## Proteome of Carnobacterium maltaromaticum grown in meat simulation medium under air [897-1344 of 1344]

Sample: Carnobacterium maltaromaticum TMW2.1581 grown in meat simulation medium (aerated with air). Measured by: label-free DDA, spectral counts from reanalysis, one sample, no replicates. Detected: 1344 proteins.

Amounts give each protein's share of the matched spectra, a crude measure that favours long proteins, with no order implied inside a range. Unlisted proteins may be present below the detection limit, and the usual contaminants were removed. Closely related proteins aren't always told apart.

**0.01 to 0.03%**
tRNA threonylcarbamoyladenosine biosynthesis protein TsaE (A0A5F0N2L0); (S)-ureidoglycine aminohydrolase (allE); Beta-glucosidase BglX (bglX); Abortive phage infection protein (BN424_mp0014); Helix-turn-helix domain-containing protein (BN424_mp0015); Replication protein RepB (BN424_pb0002); Replication-associated protein (BN424_pb0010); Alpha-acetolactate decarboxylase (budA); Diadenylate cyclase (cdaA); DNA-binding response regulator (CKN69_00360); HD domain-containing protein (CKN69_00415); RNA polymerase factor sigma-54 (CKN69_00535); Heptaprenyl diphosphate synthase (CKN69_00745); 23S rRNA (Uracil(1939)-C(5))-methyltransferase RlmD (CKN69_01760); DNA translocase FtsK (CKN69_01815); Aminopeptidase (CKN69_01890); 23S rRNA (Uracil(1939)-C(5))-methyltransferase RlmD (CKN69_01990); TIGR01212 family radical SAM protein (CKN69_02210); Cyclic-di-AMP phosphodiesterase (CKN69_02550); Replicative DNA helicase (CKN69_02560).
Serine protease (CKN69_02795); PIN/TRAM domain-containing protein (CKN69_03390); Multidrug ABC transporter ATP-binding protein (CKN69_03995); asparaginase (CKN69_04070); Deoxyguanosinetriphosphate triphosphohydrolase (CKN69_04815); Uncharacterized protein (CKN69_04945); Serine/threonine protein phosphatase (CKN69_05945); ABC transporter permease (CKN69_05960); SAM-dependent methyltransferase (CKN69_07335); Cyclic-di-AMP receptor (CKN69_07375); DUF871 domain-containing protein (CKN69_07580); Nucleotide pyrophosphohydrolase (CKN69_07675); acetyl-CoA carboxytransferase (CKN69_07785); ABC transporter ATP-binding protein (CKN69_07865); Aspartokinase (CKN69_07950); Aminotransferase (CKN69_07995); ABC transporter ATP-binding protein (CKN69_08160); MBL fold metallo-hydrolase (CKN69_08195); Peptidase M28 (CKN69_08215); DNA-binding response regulator (CKN69_08240).
Primosomal protein DnaI (CKN69_08315); DNA translocase stage III sporulation protein (CKN69_08355); tRNA-dihydrouridine synthase (CKN69_09300); DUF448 domain-containing protein (CKN69_09470); Aspartyl-tRNA amidotransferase (CKN69_09715); Uncharacterized protein (CKN69_10410); Tetratricopeptide repeat protein (CKN69_10445); DNA-binding response regulator (CKN69_10505); Transcriptional repressor (CKN69_10540); Nucleotide-binding protein CKN69_10690 (CKN69_10690); ATP-dependent DNA helicase RecG (CKN69_10800); DNA-binding response regulator (CKN69_11335); SAM-dependent methyltransferase (CKN69_11525); Iron ABC transporter substrate-binding protein (CKN69_11955); DRTGG domain-containing protein (CKN69_12340); NADH-dependent alcohol dehydrogenase (CKN69_13090); Global transcriptional regulator CodY (codY); Copper chaperone CopZ (copZ); 4-hydroxy-tetrahydrodipicolinate reductase (dapB); 2,3,4,5-tetrahydropyridine-2,6-dicarboxylate N-acetyltransferase (dapD).
D-alanine aminotransferase (dat); Purine nucleoside phosphorylase DeoD-type (deoD); Primosomal protein DnaI (dnaI); 1-deoxy-D-xylulose 5-phosphate reductoisomerase (dxr); Energy-coupling factor transporter transmembrane protein EcfT (ecfT); Elongation factor P (efp); Ethanolamine ammonia-lyase small subunit (eutC); Probable nitronate monooxygenase (fabK); Bifunctional protein FolD (folD); Aspartyl/glutamyl-tRNA(Asn/Gln) amidotransferase subunit C (gatC); Lipid II isoglutaminyl synthase (glutamine-hydrolyzing) subunit GatD (gatD); Transcription elongation factor GreA (greA); Heme chaperone HemW (hemW); Heat-inducible transcription repressor HrcA (hrcA); Translation initiation factor IF-1 (infA); Translation initiation factor IF-3 (infC); 2-C-methyl-D-erythritol 2,4-cyclodiphosphate synthase (ispF); Probable potassium transport system protein Kup (kup); Cell wall-active antibiotics response protein LiaF (liaF); S-ribosylhomocysteine lyase (luxS).
Adapter protein MecA (mecA); Methylglyoxal synthase (mgsA); Ribosomal RNA small subunit methyltransferase H (mraW); Transcriptional regulator MraZ (mraZ); UDP-N-acetylglucosamine--N-acetylmuramyl-(pentapeptide) pyrophosphoryl-undecaprenol N-acetylglucosamine transferase (murG); Lipid II isoglutaminyl synthase (glutamine-hydrolyzing) subunit MurT (murT); Formamidopyrimidine-DNA glycosylase (mutM); Catalase (MX635_02140); LacI family transcriptional regulator (MX635_04020); Sensor histidine kinase (MX635_04825); Pseudouridine synthase (MX635_05320); Sugar ABC transporter ATP-binding protein (MX635_05415); LemA family protein (MX635_05630); FMN-binding protein (MX635_08755); histidine kinase (MX635_09055); SDR family oxidoreductase (MX635_10245); Glutaredoxin-like protein NrdH (nrdH); Transcription antitermination protein NusB (nusB); Beta-phosphoglucomutase (pgmB); Prephenate dehydratase (pheA).
Glycerol-3-phosphate acyltransferase (plsY); Pyrophosphatase PpaX (ppaX); Phosphate transport system permease protein PstA (pstA); Phosphate ABC transporter ATP-binding protein (pstB); Dihydroorotate dehydrogenase B (NAD(+)), electron transfer subunit (pyrK); S-adenosylmethionine:tRNA ribosyltransferase-isomerase (queA); tRNA epoxyqueuosine(34) reductase QueG (queG); GNAT family N-acetyltransferase (RAK27_00005); Uncharacterized protein (RAK27_00015); CvfD/Ygs/GSP13 family RNA-binding post-transcriptional regulator (RAK27_00020); Amino acid ABC transporter ATP-binding protein (RAK27_00095); Transporter substrate-binding domain-containing protein (RAK27_00100); ABC-type quaternary amine transporter (RAK27_00115); MurR/RpiR family transcriptional regulator (RAK27_00210); BtpA/SgcQ family protein (RAK27_00275); SUF system NifU family Fe-S cluster assembly protein (RAK27_00390); cysteine desulfurase (RAK27_00395); VOC family protein (RAK27_00425); Methionine ABC transporter permease (RAK27_00450); Elongation factor G-binding protein (RAK27_00475).
YihY/virulence factor BrkB family protein (RAK27_00485); Cof-type HAD-IIB family hydrolase (RAK27_00680); Methyltransferase domain-containing protein (RAK27_00690); GyrI-like domain-containing protein (RAK27_00725); LytTR family DNA-binding domain-containing protein (RAK27_00810); Alpha/beta fold hydrolase (RAK27_00835); Short chain dehydrogenase (RAK27_00845); DUF1015 family protein (RAK27_00850); D-3-phosphoglycerate dehydrogenase (RAK27_00855); Quinol monooxygenase (RAK27_00880); GntR family transcriptional regulator (RAK27_00955); Hydrolase (RAK27_00970); Gfo/Idh/MocA family oxidoreductase (RAK27_00995); Aromatic acid exporter family protein (RAK27_01040); ABC transporter ATP-binding protein (RAK27_01075); DUF1801 domain-containing protein (RAK27_01085); GNAT family N-acetyltransferase (RAK27_01105); ABC transporter domain-containing protein (RAK27_01155); Ring-cleaving dioxygenase (RAK27_01430); EAL domain-containing protein (RAK27_01445).
NUDIX domain-containing protein (RAK27_01450); pyridoxal kinase (RAK27_01480); Nitroreductase family protein (RAK27_01515); Alkaline phosphatase family protein (RAK27_01535); Pentapeptide repeat-containing protein (RAK27_01560); Glycosyl hydrolase family 28-related protein (RAK27_01570); Gfo/Idh/MocA family oxidoreductase (RAK27_01605); ROK family protein (RAK27_01630); Gfo/Idh/MocA family oxidoreductase (RAK27_01705); Gfo/Idh/MocA family oxidoreductase (RAK27_01730); histidine kinase (RAK27_01990); Glycoside hydrolase family 73 protein (RAK27_02115); LysR family transcriptional regulator (RAK27_02145); DUF4064 domain-containing protein (RAK27_02150); PTS lactose/cellobiose transporter subunit IIA (RAK27_02170); ABC transporter permease (RAK27_02265); ABC transporter ATP-binding protein (RAK27_02470); MarR family transcriptional regulator (RAK27_02490); LacI family DNA-binding transcriptional regulator (RAK27_02510); protein-N(pi)-phosphohistidine--sucrose phosphotransferase (RAK27_02515).
Phosphate/phosphite/phosphonate ABC transporter substrate-binding protein (RAK27_02665); Nucleoside 2-deoxyribosyltransferase (RAK27_02775); GNAT family N-acetyltransferase (RAK27_02850); LURP-one-related family protein (RAK27_02855); LXG domain-containing protein (RAK27_02910); VOC family protein (RAK27_02915); ASCH domain-containing protein (RAK27_02920); Uncharacterized protein (RAK27_02935); Class A sortase (RAK27_02990); mRNA interferase (RAK27_03070); Prephenate dehydrogenase (RAK27_03170); VOC family protein (RAK27_03260); HAD family hydrolase (RAK27_03405); DUF975 family protein (RAK27_03410); dUTP diphosphatase (RAK27_03495); 3D domain-containing protein (RAK27_03570); Transcriptional regulator (RAK27_03610); Amidase (RAK27_03620); GNAT family N-acetyltransferase (RAK27_03640); DsbA family oxidoreductase (RAK27_03725).
DegV family protein (RAK27_03735); Alpha/beta hydrolase (RAK27_03890); 2-dehydropantoate 2-reductase N-terminal domain-containing protein (RAK27_03895); Amino acid ABC transporter ATP-binding protein (RAK27_03910); Metal ABC transporter substrate-binding protein (RAK27_03915); Metal ABC transporter ATP-binding protein (RAK27_03920); DUF4430 domain-containing protein (RAK27_03990); EutP/PduV family microcompartment system protein (RAK27_04020); Corrinoid adenosyltransferase (RAK27_04025); ANTAR domain-containing response regulator (RAK27_04040); histidine kinase (RAK27_04045); Cobalamin adenosyltransferase (RAK27_04085); Septum formation initiator family protein (RAK27_04205); carbonic anhydrase (RAK27_04490); Glyoxalase/bleomycin resistance/extradiol dioxygenase family protein (RAK27_04510); DNA alkylation repair protein (RAK27_04515); Alpha/beta hydrolase (RAK27_04710); Di-/tripeptide transporter (RAK27_04715); Multidrug resistance ABC transporter ATP-binding and permease protein (RAK27_04810); Fur family transcriptional regulator (RAK27_04890).
TPM domain-containing protein (RAK27_04940); ATP-binding cassette domain-containing protein (RAK27_04960); histidine kinase (RAK27_04970); N-acetylmuramoyl-L-alanine amidase (RAK27_05010); DUF3013 family protein (RAK27_05055); Putative 3-methyladenine DNA glycosylase (RAK27_05060); 8-oxo-dGTP diphosphatase (RAK27_05545); Nucleoside deaminase (RAK27_05565); YlxQ-related RNA-binding protein (RAK27_05615); ABC transporter ATP-binding protein (RAK27_05745); ABC transporter transmembrane domain-containing protein (RAK27_05750); GNAT family N-acetyltransferase (RAK27_05800); Lipopolysaccharide assembly protein LapA domain-containing protein (RAK27_05810); Acyltransferase family protein (RAK27_05825); DUF5808 domain-containing protein (RAK27_05885); Rrf2 family transcriptional regulator (RAK27_05915); SPJ_0845 family protein (RAK27_05985); Nucleoside triphosphate pyrophosphohydrolase family protein (RAK27_05995); Phage major tail protein, TP901-1 family (RAK27_06050); Tetratricopeptide repeat protein (RAK27_06075).
acetyl-CoA carboxytransferase (RAK27_06100); Biotin carboxylase (RAK27_06110); Heme response regulator HssR (RAK27_06165); ABC transporter ATP-binding protein (RAK27_06180); Uncharacterized protein (RAK27_06200); Methionine gamma-lyase family protein (RAK27_06220); YqgU-like 6-bladed beta-propeller domain-containing protein (RAK27_06250); Resolvase HTH domain-containing protein (RAK27_06280); YfhO family protein (RAK27_06295); TetR/AcrR family transcriptional regulator (RAK27_06385); dTTP/UTP pyrophosphatase (RAK27_06435); YlbF family regulator (RAK27_06450); Helix-turn-helix domain-containing protein (RAK27_06490); SDR family oxidoreductase (RAK27_06495); ABC transporter permease (RAK27_06510); DUF975 family protein (RAK27_06540); Signal transduction histidine-protein kinase ArlS (RAK27_06565); ABC transporter ATP-binding protein (RAK27_06600); Farnesyl diphosphate synthase (RAK27_06625); Asp23/Gls24 family envelope stress response protein (RAK27_06650).
ABC transporter substrate-binding protein (RAK27_06780); Mechanosensitive ion channel family protein (RAK27_06815); Phosphoesterase (RAK27_06850); ABC transporter permease (RAK27_06870); DUF4349 domain-containing protein (RAK27_06980); Hydrolase (RAK27_06990); EcsC family protein (RAK27_07055); Universal stress protein (RAK27_07075); P-type Ca(2+) transporter (RAK27_07085); Nitroreductase family protein (RAK27_07095); PadR family transcriptional regulator (RAK27_07145); Glucose 1-dehydrogenase (RAK27_07250); ABC transporter permease (RAK27_07310); ABC transporter permease (RAK27_07315); DUF975 family protein (RAK27_07350); LTA synthase family protein (RAK27_07395); Hemolysin family protein (RAK27_07495); AI-2E family transporter (RAK27_07510); ComEC/Rec2 family competence protein (RAK27_07530); CYTH domain-containing protein (RAK27_07555).
UPF0237 protein RAK27_07595 (RAK27_07595); MBL fold metallo-hydrolase (RAK27_07620); DUF1836 domain-containing protein (RAK27_07625); GntR family transcriptional regulator (RAK27_07825); Cation diffusion facilitator family transporter (RAK27_07845); Bacteriocin immunity protein (RAK27_07860); Alpha-glucosidase (RAK27_08045); LacI family DNA-binding transcriptional regulator (RAK27_08050); SGNH/GDSL hydrolase family protein (RAK27_08070); M20/M25/M40 family metallo-hydrolase (RAK27_08120); Tyrosine-protein phosphatase (RAK27_08220); Capsular polysaccharide biosynthesis protein CpsC (RAK27_08230); TetR/AcrR family transcriptional regulator (RAK27_08260); PTS lactose/cellobiose transporter subunit IIA (RAK27_08295); PTS sugar transporter subunit IIB (RAK27_08305); Metallophosphoesterase (RAK27_08345); Diacylglycerol kinase (RAK27_08360); Phage tail tip lysozyme (RAK27_08505); DNA binding domain-containing protein (RAK27_08840); Phosphate-binding protein (RAK27_08875).
Response regulator transcription factor (RAK27_08885); Topological determinant of cell division (RAK27_08890); TetR/AcrR family transcriptional regulator (RAK27_08980); LCP family protein (RAK27_09135); CsbD family protein (RAK27_09160); Helix-turn-helix domain-containing protein (RAK27_09235); GNAT family N-acetyltransferase (RAK27_09285); ABC transporter permease (RAK27_09335); Cytidine deaminase (RAK27_09350); VOC family protein (RAK27_09415); Effector binding domain-containing protein (RAK27_09430); Tetratricopeptide repeat protein (RAK27_09445); Phage protein (RAK27_09470); YdcF family protein (RAK27_09555); Uncharacterized protein (RAK27_09590); Histidine phosphatase family protein (RAK27_09675); DUF924 family protein (RAK27_09745); DNA alkylation repair protein (RAK27_09790); Oxidoreductase (RAK27_09915); Acyl-CoA thioesterase (RAK27_09930).
GDSL-type esterase/lipase family protein (RAK27_09935); DUF3887 domain-containing protein (RAK27_10010); Permease prefix domain 1-containing protein (RAK27_10015); LssY C-terminal domain-containing protein (RAK27_10025); Histidine phosphatase family protein (RAK27_10075); Alpha/beta hydrolase (RAK27_10105); mannosyl-glycoprotein endo-beta-N-acetylglucosaminidase (RAK27_10145); Uncharacterized protein (RAK27_10170); Response regulator transcription factor (RAK27_10185); DgaE family pyridoxal phosphate-dependent ammonia lyase (RAK27_10200); MupG family TIM beta-alpha barrel fold protein (RAK27_10210); GntR family transcriptional regulator (RAK27_10360); 6-phospho-beta-glucosidase (RAK27_10365); FAD-dependent oxidoreductase (RAK27_10375); YhgE/Pip domain-containing protein (RAK27_10525); PH domain-containing protein (RAK27_10645); PTS sugar transporter subunit IIA (RAK27_10710); Diphthine--ammonia ligase (RAK27_10845); Lipoprotein (RAK27_10990); 3-hydroxy-3-methylglutaryl coenzyme A reductase (RAK27_11090).
EAL domain-containing protein (RAK27_11105); Thioredoxin family protein (RAK27_11140); Response regulator transcription factor (RAK27_11260); Exodeoxyribonuclease III (RAK27_11395); Veg family protein (RAK27_11460); NlpC/P60 family protein (RAK27_11620); Cof-type HAD-IIB family hydrolase (RAK27_11630); TetR/AcrR family transcriptional regulator (RAK27_11640); NAD(P)-dependent oxidoreductase (RAK27_11660); Cyclic-di-AMP receptor (RAK27_12025); Phage protein (RAK27_12045); Aminotransferase class I/II-fold pyridoxal phosphate-dependent enzyme (RAK27_12060); Helix-turn-helix domain-containing protein (RAK27_12105); Energy-coupling factor ABC transporter ATP-binding protein (RAK27_12350); Polyprenyl synthetase family protein (RAK27_12680); ABC transporter substrate-binding protein (RAK27_12835); DUF916 and DUF3324 domain-containing protein (RAK27_13030); Nucleotidyltransferase domain-containing protein (RAK27_13070); FCD domain-containing protein (RAK27_13080); Bifunctional metallophosphatase/5'-nucleotidase (RAK27_13095).
Helix-turn-helix domain-containing protein (RAK27_13115); WxL domain-containing protein (RAK27_13230); NAD(P)H-binding protein (RAK27_14180); NADH-dependent flavin oxidoreductase (RAK27_14185); Haloacid dehalogenase-like hydrolase (RAK27_14195); DUF1398 domain-containing protein (RAK27_14215); FAD-dependent oxidoreductase (RAK27_14240); Uncharacterized methyltransferase RAK27_14270 (RAK27_14270); DUF695 domain-containing protein (RAK27_14285); MazG-like family protein (RAK27_14295); NADP-dependent oxidoreductase (RAK27_14300); Alpha/beta fold hydrolase (RAK27_14350); Lipoprotein (RAK27_14845); DNA-3-methyladenine glycosylase I (RAK27_14895); DUF2829 domain-containing protein (RAK27_14915); 6-phospho-beta-glucosidase (RAK27_14990); histidine kinase (RAK27_15075); Histidine phosphatase family protein (RAK27_15150); MDR family MFS transporter (RAK27_15305); Class I SAM-dependent methyltransferase (RAK27_15310).
Pseudouridine synthase (RAK27_15470); MgtC/SapB family protein (RAK27_15490); Hemolysin family protein (RAK27_15565); ABC transporter permease (RAK27_15625); Phosphotransferase family protein (RAK27_15640); PepSY domain-containing protein (RAK27_15650); Thioredoxin family protein (RAK27_15660); Polysaccharide deacetylase family protein (RAK27_15735); Response regulator transcription factor (RAK27_15770); ABC transporter ATP-binding protein (RAK27_15775); Transcription repressor NadR (RAK27_15800); YqeG family HAD IIIA-type phosphatase (RAK27_15815); Class I SAM-dependent methyltransferase (RAK27_15845); YceD family protein (RAK27_15860); Pyridoxal phosphate homeostasis protein (RAK27_15930); RNA-binding protein (RAK27_15945); SRPBCC family protein (RAK27_16010); GNAT family N-acetyltransferase (RAK27_16165); ABC transporter ATP-binding protein (RAK27_16185); YueI family protein (RAK27_16205).
GAF domain-containing protein (RAK27_16250); Amino acid ABC transporter substrate-binding protein (RAK27_16345); ATP-binding cassette domain-containing protein (RAK27_16355); LrgB family protein (RAK27_16425); ABC transporter ATP-binding protein (RAK27_16600); Phage protein (RAK27_16605); Cof-type HAD-IIB family hydrolase (RAK27_16610); GH25 family lysozyme (RAK27_16715); VOC family protein (RAK27_16720); Lactate dehydrogenase (RAK27_16760); Inositol monophosphatase family protein (RAK27_16770); CAP-associated domain-containing protein (RAK27_16810); YlbF family regulator (RAK27_16815); UPF0298 protein RAK27_16820 (RAK27_16820); HD domain-containing protein (RAK27_16975); PucR family transcriptional regulator (RAK27_17025); Amidohydrolase family protein (RAK27_17035); ABC transporter permease (RAK27_17095); LysR family transcriptional regulator (RAK27_17315); Phage protein (RAK27_17330).
Uncharacterized protein (RAK27_17335); YitT family protein (RAK27_17350); Fur family transcriptional regulator (RAK27_17420); GNAT family N-acetyltransferase (RAK27_17445); LysM peptidoglycan-binding domain-containing protein (RAK27_17495); UPF0302 protein RAK27_17530 (RAK27_17530); DUF5590 domain-containing protein (RAK27_17655); EbsA family protein (RAK27_17725); Cold shock domain-containing protein (RAK27_17735); Dihydrofolate reductase (RAK27_17775); SGNH/GDSL hydrolase family protein (RAK27_17810); YpmS family protein (RAK27_17815); UPF0346 protein RAK27_17825 (RAK27_17825); LytTR family transcriptional regulator DNA-binding domain-containing protein (RAK27_17940); HTH cro/C1-type domain-containing protein (RAK27_18565); MapZ extracellular domain-containing protein (RAK27_18605); D-ribose pyranase (rbsD); ATP-dependent DNA helicase RecG (recG); Recombination protein RecR (recR); Redox-sensing transcriptional repressor Rex (rex).
Glucose-1-phosphate thymidylyltransferase (rfbA); dTDP-4-dehydrorhamnose 3,5-epimerase (rfbC); Ribosome maturation factor RimP (rimP); Probable dual-specificity RNA methyltransferase RlmN (rlmN); Large ribosomal subunit protein uL29 (rpmC); DNA-directed RNA polymerase subunit epsilon (rpoY); Small ribosomal subunit protein uS19 (rpsS); Small ribosomal subunit biogenesis GTPase RsgA (rsgA); Ribosomal RNA small subunit methyltransferase G (rsmG); Holliday junction branch migration complex subunit RuvA (ruvA); L-serine dehydratase (sdaAA); L-serine deaminase (sdaAB); Cell division protein SepF (sepF); Single-stranded DNA-binding protein (ssb); tRNA-specific adenosine deaminase (tadA); Triosephosphate isomerase (tpiA); Trehalose operon repressor (treR); Tryptophan ABC transporter substrate-binding protein (trpX); tRNA pseudouridine synthase A (truA); Thioredoxin (trxA).
tRNA N6-adenosine threonylcarbamoyltransferase (tsaD); Tyrosine-tyramine antiporter (tyrP); Uridine kinase (udk); Exodeoxyribonuclease 7 large subunit (xseA); S4 domain-containing protein YaaA (yaaA); Putative permease of an ABC transporter (ybbM); bis(5'-nucleosyl)-tetraphosphatase (symmetrical) (yqeK); Two-component system regulatory protein YycI (yycI).